Homo sapiens ADCK2 (Uncharacterized aarF domain-containing protein kinase 2) [Q7Z695]

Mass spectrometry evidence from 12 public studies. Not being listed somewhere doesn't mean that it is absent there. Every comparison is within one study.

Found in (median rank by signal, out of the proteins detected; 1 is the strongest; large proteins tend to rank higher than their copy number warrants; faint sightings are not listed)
TT cells [no. 1500 of 8100 (1 study)]
COR-L24 cells [no. 4200 of 8500 (1 study)]
KYSE-270 cells [no. 4400 of 8300 (1 study)]
Flp-In T-REx 293 cells [no. 5100 of 8300 (1 study)]
HEK293 cells [no. 5600 of 8700 (1 study)]
T-REx-293 cells [no. 6200 of 8900 (1 study)]

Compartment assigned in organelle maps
mitochondrion [NCI-H1975 cells, NCI-H2009 cells]
mitochondrial inner membrane, mitochondrial intermembrane space [HEK293 cells]

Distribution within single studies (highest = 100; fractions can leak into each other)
T47D cells 100, HCC1419 cells 91, MCF7 cells 76, CAL-51 cells 74, down to HCC38 cells 54
MOLT-3 cells 100, MOLT-16 cells 76, NALL-1 cells 75, Jurkat cells 75, down to MHH-CALL-4 cells 30
TT cells 100, COR-L24 cells 16, KYSE-270 cells 10

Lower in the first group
10 µM TCBPA vs DMSO (4 days), in in vitro differentiated human SGBS adipocytes: 2.2x (n=4)

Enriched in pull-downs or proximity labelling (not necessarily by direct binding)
FLAG-TOM20 pull-down vs control pull-down, in anti-FLAG pull-downs of mitochondria from human HEK293 Flp-In T-REx cells: 2.2x (n=4)
N3pSof probe (100 µM) vs DMSO, in probe-labelled protein enrichments from human HEK293T cells: quantified only in N3pSof 100 µM (n=4)
N3pSof probe (200 µM) vs DMSO, in probe-labelled protein enrichments from human HEK293T cells: quantified only in N3pSof 200 µM (n=4)
proN6pA probe (100 µM) vs DMSO, in probe-labelled protein enrichments from human HEK293T cells: quantified only in proN6pA 100 µM (n=4)

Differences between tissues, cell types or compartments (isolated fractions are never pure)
membrane/organelle fraction vs cytosol, resting cells, in Homo sapiens CD4+ T cells: 4x higher (n=3)